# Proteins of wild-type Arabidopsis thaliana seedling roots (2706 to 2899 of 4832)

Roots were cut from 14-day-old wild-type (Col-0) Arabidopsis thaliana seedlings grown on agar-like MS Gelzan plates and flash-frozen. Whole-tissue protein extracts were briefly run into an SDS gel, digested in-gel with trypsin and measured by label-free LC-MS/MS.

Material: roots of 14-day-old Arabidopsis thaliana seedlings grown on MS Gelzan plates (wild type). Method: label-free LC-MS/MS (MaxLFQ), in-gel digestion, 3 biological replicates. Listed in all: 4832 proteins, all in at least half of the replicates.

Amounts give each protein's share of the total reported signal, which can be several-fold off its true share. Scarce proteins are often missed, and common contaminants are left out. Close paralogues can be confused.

| rank | gene name | protein | share (ppm) | detected in |
| --- | --- | --- | --- | --- |
| 2706 | GC6 | Golgin candidate 6 | 39 | 3/3 |
| 2707 | At5g38890 | At5g38890 | 39 | 3/3 |
| 2708 | ATPC1 | ATP synthase gamma chain 1, chloroplastic | 39 | 3/3 |
| 2709 | GSTF4 | Glutathione S-transferase F4 | 39 | 3/3 |
| 2710 | At1g79260 | Peroxynitrite isomerase Rv2717c | 39 | 3/3 |
| 2711 | IPK2b | Inositol polyphosphate multikinase beta | 39 | 3/3 |
| 2712 | At2g01600 | Putative clathrin assembly protein At2g01600 | 38 | 3/3 |
| 2713 | At5g15810 | tRNA (guanine(26)-N(2))-dimethyltransferase 1 | 38 | 3/3 |
| 2714 | SEC5A | Exocyst complex component SEC5A | 38 | 3/3 |
| 2715 | ISPG | 4-hydroxy-3-methylbut-2-en-1-yl diphosphate synthase (ferredoxin), chloroplastic | 38 | 3/3 |
| 2716 | AL3 | PHD finger protein ALFIN-LIKE 3 | 38 | 3/3 |
| 2717 | CUL4 | Cullin-4 | 38 | 3/3 |
| 2718 | At3g15810 | Protein LURP-one-related 12 | 38 | 3/3 |
| 2719 | At2g32850 | non-specific serine/threonine protein kinase | 38 | 3/3 |
| 2720 | SMC1 | Structural maintenance of chromosomes protein 1 | 38 | 3/3 |
| 2721 | psaC | Photosystem I iron-sulfur center | 38 | 3/3 |
| 2722 | AGD12 | ADP-ribosylation factor GTPase-activating protein AGD12 | 38 | 3/3 |
| 2723 | ECAP | EAR motif-Containing Adaptor Protein | 38 | 3/3 |
| 2724 | EIF4E1 | Eukaryotic translation initiation factor 4E-1 | 38 | 3/3 |
| 2725 | CLPP5 | ATP-dependent Clp protease proteolytic subunit 5, chloroplastic | 38 | 2/3 |
| 2726 | STP13 | Sugar transport protein 13 | 38 | 3/3 |
| 2727 | TFCE | Tubulin-folding cofactor E | 38 | 3/3 |
| 2728 | AtGHS40 | Nuclear Glucose-responsive WD40 protein1, GLUCOSE HYPERSENSITIVE 40 | 38 | 3/3 |
| 2729 | CAMTA5 | Calmodulin-binding transcription activator 5 | 38 | 3/3 |
| 2730 | UPL1 | E3 ubiquitin-protein ligase UPL1 | 38 | 3/3 |
| 2731 | NAS2 | Nicotianamine synthase 2 | 38 | 3/3 |
| 2732 | RAD52-2 | DNA repair RAD52-like protein 2, chloroplastic | 38 | 3/3 |
| 2733 | ELP2 | Elongator complex protein 2 | 38 | 3/3 |
| 2734 | At3g62010 | Metal ion-binding protein | 38 | 3/3 |
| 2735 | SAE1B | SUMO-activating enzyme 1B | 38 | 3/3 |
| 2736 | ISTL1 |  | 38 | 3/3 |
| 2737 | EDA7 | embryo sac development arrest 7 | 38 | 3/3 |
| 2738 | HPCA1 | Leucine-rich repeat receptor protein kinase HPCA1 | 38 | 3/3 |
| 2739 | CALS12 | Callose synthase 12 | 38 | 3/3 |
| 2740 | At3g15290 | (thale cress) hypothetical protein | 38 | 3/3 |
| 2741 | 2ODDC23.1 | Homoarginine-6-hydroxylase 2-ODD-C23.1 | 38 | 3/3 |
| 2742 | SCL30 | Serine/arginine-rich SC35-like splicing factor SCL30 | 38 | 3/3 |
| 2743 | At1g09870 | Multiple inositol polyphosphate phosphatase 1 | 38 | 3/3 |
| 2744 | HEME2 | Uroporphyrinogen decarboxylase 2, chloroplastic | 38 | 3/3 |
| 2745 | SCPL29 | Serine carboxypeptidase-like 29 | 38 | 3/3 |
| 2746 | PPCS1 | Phosphopantothenate--cysteine ligase 1 | 38 | 3/3 |
| 2747 | HSP90-3 | Heat shock protein 90-3 | 38 | 3/3 |
| 2748 | XDH1 | Xanthine dehydrogenase 1 | 38 | 3/3 |
| 2749 | AGD6 | Probable ADP-ribosylation factor GTPase-activating protein AGD6 | 38 | 3/3 |
| 2750 | At2g30930 | Expressed protein | 38 | 3/3 |
| 2751 | At1g04970 | Putative BPI/LBP family protein At1g04970 | 38 | 3/3 |
| 2752 | RPL26B | Large ribosomal subunit protein uL24y | 38 | 3/3 |
| 2753 | HGL1 | heteroglycan glucosidase 1 | 38 | 3/3 |
| 2754 | VIR | Protein virilizer homolog | 38 | 3/3 |
| 2755 | MCCB | Methylcrotonoyl-CoA carboxylase beta chain, mitochondrial | 38 | 3/3 |
| 2756 | PLR3 | Probable pinoresinol-lariciresinol reductase 3 | 38 | 3/3 |
| 2757 | LIG1 | DNA ligase 1 | 37 | 3/3 |
| 2758 | NTR1 | Thioredoxin reductase 1, mitochondrial | 37 | 3/3 |
| 2759 | RPA2A | Replication protein A 32 kDa subunit A | 37 | 3/3 |
| 2760 | STR2 | Thiosulfate/3-mercaptopyruvate sulfurtransferase 2 | 37 | 3/3 |
| 2761 | DAPB2 | 4-hydroxy-tetrahydrodipicolinate reductase 2, chloroplastic | 37 | 3/3 |
| 2762 | POLA2 | DNA polymerase alpha 2, EMBRYO DEFECTIVE 2814 | 37 | 3/3 |
| 2763 | AUX1 | Auxin transporter protein 1 | 37 | 3/3 |
| 2764 | RH14 | DEAD-box ATP-dependent RNA helicase 14 | 37 | 3/3 |
| 2765 | LFNR1 | Ferredoxin--NADP reductase, leaf isozyme 1, chloroplastic | 37 | 3/3 |
| 2766 | At3g26560 | Probable pre-mRNA-splicing factor ATP-dependent RNA helicase DEAH5 | 37 | 3/3 |
| 2767 | LCMT1 | Leucine carboxyl methyltransferase 1 homolog | 37 | 3/3 |
| 2768 | ALY3 | THO complex subunit 4C | 37 | 3/3 |
| 2769 | At1g53430 | Probable LRR receptor-like serine/threonine-protein kinase At1g53430 | 37 | 3/3 |
| 2770 | PDF2.3 | Defensin-like protein 1 | 37 | 3/3 |
| 2771 | At5g01210 | AT5g01210/F7J8_190 | 37 | 3/3 |
| 2772 | SCPL45 | Serine carboxypeptidase-like 45 | 37 | 3/3 |
| 2773 | UGT79B9 | UDP-glycosyltransferase 79B9 | 37 | 3/3 |
| 2774 | RPS2 | Small ribosomal subunit protein uS2m | 37 | 3/3 |
| 2775 | PHB4 | Prohibitin-4, mitochondrial | 37 | 3/3 |
| 2776 | WDR5A | COMPASS-like H3K4 histone methylase component WDR5A | 37 | 3/3 |
| 2777 | SSL3 | Protein STRICTOSIDINE SYNTHASE-LIKE 3 | 37 | 3/3 |
| 2778 | NCER2 | Neutral ceramidase 2 | 37 | 3/3 |
| 2779 | MSBP2 | Membrane steroid-binding protein 2 | 37 | 3/3 |
| 2780 | ESP3 | Pre-mRNA-splicing factor ATP-dependent RNA helicase DEAH1 | 37 | 3/3 |
| 2781 | PER42 | Peroxidase 42 | 37 | 3/3 |
| 2782 | CEL5 | Endoglucanase 3 | 37 | 3/3 |
| 2783 | At1g52820 | (thale cress) hypothetical protein | 37 | 3/3 |
| 2784 | FLA1 | Fasciclin-like arabinogalactan protein 1 | 37 | 3/3 |
| 2785 | SYP122 | Syntaxin-122 | 37 | 3/3 |
| 2786 | AAA1 | Katanin p60 ATPase-containing subunit A1 | 37 | 3/3 |
| 2787 | UGT76E9 | UDP-glycosyltransferase 76E9 | 37 | 3/3 |
| 2788 | SMU1 | Suppressor of mec-8 and unc-52 protein homolog 1 | 37 | 3/3 |
| 2789 | At4g26210 | Copia-like retroelement pol polyprotein | 37 | 3/3 |
| 2790 | TPR1 | Topless-related protein 1 | 37 | 3/3 |
| 2791 | At4g24290 | MACPF domain-containing protein At4g24290 | 37 | 3/3 |
| 2792 | RPL7A | Large ribosomal subunit protein uL30z | 37 | 3/3 |
| 2793 | AHL22 | AT-hook motif nuclear-localized protein 22 | 37 | 2/3 |
| 2794 | DCI1 | Delta(3,5)-Delta(2,4)-dienoyl-CoA isomerase, peroxisomal | 37 | 3/3 |
| 2795 | CLASP | CLIP-associated protein | 37 | 3/3 |
| 2796 | AHL4 | AT-hook motif nuclear-localized protein 4 | 37 | 3/3 |
| 2797 | AKR4C10 | Aldo-keto reductase family 4 member C10 | 37 | 3/3 |
| 2798 | TBL38 | TRICHOME BIREFRINGENCE-LIKE 38 | 37 | 3/3 |
| 2799 | SUVR5 | Histone-lysine N-methyltransferase SUVR5 | 37 | 2/3 |
| 2800 | PNP2 | Polyribonucleotide nucleotidyltransferase 2, mitochondrial | 37 | 3/3 |
| 2801 | At4g38890 | tRNA-dihydrouridine(47) synthase [NAD(P)(+)]-like | 37 | 3/3 |
| 2802 | CYP40 | Peptidyl-prolyl cis-trans isomerase CYP40 | 37 | 3/3 |
| 2803 | RPP2A | Large ribosomal subunit protein P2z | 37 | 3/3 |
| 2804 | At5g49900 | Non-lysosomal glucosylceramidase | 36 | 3/3 |
| 2805 | At3g25290 | Cytochrome b561 and DOMON domain-containing protein At3g25290 | 36 | 3/3 |
| 2806 | NBP35 | Cytosolic Fe-S cluster assembly factor NBP35 | 36 | 3/3 |
| 2807 | At1g01800 | NAD(P)-binding Rossmann-fold superfamily protein | 36 | 3/3 |
| 2808 | PDIL5-4 | Protein disulfide-isomerase 5-4 | 36 | 3/3 |
| 2809 | FDH | 3-ketoacyl-CoA synthase 10 | 36 | 3/3 |
| 2810 | EXO70B1 | Exocyst complex component EXO70B1 | 36 | 3/3 |
| 2811 | COG4 | Conserved oligomeric Golgi complex subunit 4 | 36 | 3/3 |
| 2812 | MOR1 | Protein MOR1 | 36 | 3/3 |
| 2813 | At3g50300 | HXXXD-type acyl-transferase family protein | 36 | 3/3 |
| 2814 | At1g16210 | Coiled-coil domain-containing protein | 36 | 3/3 |
| 2815 | SKIP | SNW/SKI-interacting protein | 36 | 3/3 |
| 2816 | IMPA3 | Importin subunit alpha-3 | 36 | 3/3 |
| 2817 | RBL15 | Rhomboid-like protein 15 | 36 | 3/3 |
| 2818 | SQS1 | Squalene synthase 1 | 36 | 3/3 |
| 2819 | SWA1 | Protein SLOW WALKER 1 | 36 | 3/3 |
| 2820 | PDX12 | Pyridoxal 5'-phosphate synthase-like subunit PDX1.2 | 36 | 3/3 |
| 2821 | MES1 | Methylesterase 1 | 36 | 3/3 |
| 2822 | At5g52580 | TBC1 domain family member 15 | 36 | 3/3 |
| 2823 | YBEY | Endoribonuclease YBEY, chloroplastic | 36 | 3/3 |
| 2824 | THO1 | THO complex subunit 1 | 36 | 3/3 |
| 2825 | PUX10 | Plant UBX domain-containing protein 10 | 36 | 3/3 |
| 2826 | FLA9 | Fasciclin-like arabinogalactan protein 9 | 36 | 3/3 |
| 2827 | FLA8 | Fasciclin-like arabinogalactan protein 8 | 36 | 3/3 |
| 2828 | At5g67150 | HXXXD-type acyl-transferase family protein | 36 | 3/3 |
| 2829 | At5g64460 | Phosphoglycerate mutase-like protein 1 | 36 | 3/3 |
| 2830 | TRIPP | TRAPP-interacting plant protein | 36 | 3/3 |
| 2831 | HGO | Homogentisate 1,2-dioxygenase | 36 | 3/3 |
| 2832 | At4g36680 | Small ribosomal subunit protein mL103 (rPPR7) | 36 | 3/3 |
| 2833 | CYFBP | Fructose-1,6-bisphosphatase, cytosolic | 36 | 3/3 |
| 2834 | EXPA11 | Expansin-A11 | 36 | 2/3 |
| 2835 | NOT3 |  | 36 | 3/3 |
| 2836 | CPK11 | Calcium-dependent protein kinase 11 | 36 | 3/3 |
| 2837 | At1g36050 | Uncharacterized protein At1g36050 | 36 | 3/3 |
| 2838 | GN | ARF guanine-nucleotide exchange factor GNOM | 36 | 3/3 |
| 2839 | IMP1B | Mitochondrial ATP-independent inner membrane protease subunit 2 | 35 | 2/3 |
| 2840 | PER50 | Peroxidase 50 | 35 | 3/3 |
| 2841 | SH3P2 | SH3 domain-containing protein 2 | 35 | 3/3 |
| 2842 | RGGA | RGG repeats nuclear RNA binding protein A | 35 | 3/3 |
| 2843 | CYP71B2 | Cytochrome P450 71B2 | 35 | 3/3 |
| 2844 | NHL39 |  | 35 | 2/3 |
| 2845 | ACH2 | Acyl-CoA hydrolase 2 | 35 | 3/3 |
| 2846 | RPS19 | Small ribosomal subunit protein uS19m | 35 | 3/3 |
| 2847 | ACA4 | Calcium-transporting ATPase 4, plasma membrane-type | 35 | 3/3 |
| 2848 | MES9 | Methylesterase 9 | 35 | 3/3 |
| 2849 | PAP9 | Probable inactive purple acid phosphatase 9 | 35 | 3/3 |
| 2850 | HPD | 4-hydroxyphenylpyruvate dioxygenase | 35 | 3/3 |
| 2851 | At4g15930 | Dynein light chain | 35 | 3/3 |
| 2852 | ECI2 | Enoyl-CoA delta isomerase 2, peroxisomal | 35 | 3/3 |
| 2853 | IMDH3 | 3-isopropylmalate dehydrogenase 3, chloroplastic | 35 | 3/3 |
| 2854 | RBX1A | RING-box protein 1a | 35 | 2/3 |
| 2855 | At2g38710 | Uncharacterized protein At2g38710 | 35 | 3/3 |
| 2856 | At1g27530 | Ubiquitin-fold modifier-conjugating enzyme 1 | 35 | 3/3 |
| 2857 | SCPL46 | Serine carboxypeptidase-like 46 | 35 | 3/3 |
| 2858 | KTI12 | Protein KTI12 homolog | 35 | 3/3 |
| 2859 | At2g33845 | Expressed protein | 35 | 3/3 |
| 2860 | At4g23680 | Bet v I/Major latex protein domain-containing protein | 35 | 3/3 |
| 2861 | At5g66720 | Probable protein phosphatase 2C 80 | 35 | 3/3 |
| 2862 | AMC1 | Metacaspase-1 | 35 | 3/3 |
| 2863 | TMK1 | Receptor protein kinase TMK1 | 35 | 2/3 |
| 2864 | MCM4 | DNA replication licensing factor MCM4 | 35 | 3/3 |
| 2865 | TOM2AH2 | Tetraspanin-18 | 35 | 3/3 |
| 2866 | RPL19C | Large ribosomal subunit protein eL19y | 35 | 3/3 |
| 2867 | BIR2 | Inactive LRR receptor-like serine/threonine-protein kinase BIR2 | 35 | 3/3 |
| 2868 | GER1 | GDP-L-fucose synthase 1 | 35 | 3/3 |
| 2869 | At3g27230 | At3g27230 | 35 | 3/3 |
| 2870 | ABCB1 | ABC transporter B family member 1 | 35 | 3/3 |
| 2871 | RPP2B | Large ribosomal subunit protein P2y | 35 | 3/3 |
| 2872 | ILL4 | IAA-amino acid hydrolase ILR1-like 4 | 35 | 3/3 |
| 2873 | GGCT2;3 | Gamma-glutamylcyclotransferase 2-3 | 35 | 2/3 |
| 2874 | At1g27190 | Probable inactive receptor kinase At1g27190 | 35 | 3/3 |
| 2875 | petA | Cytochrome f | 35 | 3/3 |
| 2876 | COI1 | Coronatine-insensitive protein 1 | 35 | 3/3 |
| 2877 | GWD1 | Alpha-glucan water dikinase 1, chloroplastic | 35 | 3/3 |
| 2878 | PSAF | Photosystem I reaction center subunit III, chloroplastic | 35 | 3/3 |
| 2879 | UGT76C5 | UDP-glycosyltransferase 76C5 | 35 | 3/3 |
| 2880 | RSZ22A | Serine/arginine-rich splicing factor RSZ22A | 35 | 3/3 |
| 2881 | QUA2 | Probable pectin methyltransferase QUA2 | 35 | 3/3 |
| 2882 | CK1 | Probable choline kinase 1 | 35 | 3/3 |
| 2883 | At1g80930 | At1g80930/F23A5_23 | 35 | 3/3 |
| 2884 | At1g68300 | (thale cress) hypothetical protein | 35 | 3/3 |
| 2885 | TMK3 | Receptor-like kinase TMK3 | 35 | 3/3 |
| 2886 | At4g15770 | At4g15770 | 35 | 3/3 |
| 2887 | HDT4 | Histone deacetylase HDT4 | 35 | 3/3 |
| 2888 | EXO84B | Exocyst complex component EXO84B | 35 | 3/3 |
| 2889 | ATAD3A2 | ATPase family AAA Domain-containing protein 3A2, SHOT1 Binding ATPase 2 | 35 | 3/3 |
| 2890 | NUP85 | Nuclear pore complex protein NUP85 | 34 | 3/3 |
| 2891 | At1g21080 | At1g21080/T22I11_9 | 34 | 3/3 |
| 2892 | At5g21060 | Homoserine dehydrogenase | 34 | 3/3 |
| 2893 | At1g29350 | RNA polymerase II degradation factor-like protein (DUF1296) | 34 | 3/3 |
| 2894 | emb2004 | embryo defective 2004 | 34 | 3/3 |
| 2895 | ADF8 | Actin-depolymerizing factor 8 | 34 | 3/3 |
| 2896 | ABCB19 | ABC transporter B family member 19 | 34 | 3/3 |
| 2897 | At2g02050 | NADH dehydrogenase [ubiquinone] 1 beta subcomplex subunit 7 | 34 | 3/3 |
| 2898 | AHL13 | AT-hook motif nuclear-localized protein 13 | 34 | 3/3 |
| 2899 | SSL5 | Protein STRICTOSIDINE SYNTHASE-LIKE 5 | 34 | 3/3 |